Title: Felis catus RPS15A (40S ribosomal protein S15a)

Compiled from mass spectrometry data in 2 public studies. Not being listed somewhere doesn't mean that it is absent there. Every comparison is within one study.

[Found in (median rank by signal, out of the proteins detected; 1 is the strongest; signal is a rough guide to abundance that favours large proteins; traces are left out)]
connective tissue [no. 330 of 1800 (1 study)]
oocytes [no. 580 of 3200 (1 study)]
skeletal muscle [no. 550 of 2100 (1 study)]